## DBP, Major DNA-binding protein, Human cytomegalovirus [F5HDQ6]

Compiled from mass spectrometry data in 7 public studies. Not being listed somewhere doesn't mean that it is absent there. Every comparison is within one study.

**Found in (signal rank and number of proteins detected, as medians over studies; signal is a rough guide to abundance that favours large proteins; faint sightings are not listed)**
* HFFF2 cells (Homo sapiens with Human betaherpesvirus 5): no. 79 of 6800 (1 study)
* fibroblasts (Homo sapiens with human cytomegalovirus): no. 170 of 6600 (1 study)
* HFFF-TERT fibroblasts (Homo sapiens with Human betaherpesvirus 5): no. 730 of 7000 (2 studies, 77 to 1400)
* HFFF-TERT fibroblasts (Homo sapiens with human cytomegalovirus): no. 1500 of 5800 (1 study)

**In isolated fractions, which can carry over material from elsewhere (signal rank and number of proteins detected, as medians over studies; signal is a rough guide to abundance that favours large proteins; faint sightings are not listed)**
* HF-TERT fibroblasts, cell surface (Homo sapiens with human cytomegalovirus): no. 80 of 1700 (1 study)
* virions (Human betaherpesvirus 5 with Homo sapiens): no. 140 of 1800 (1 study)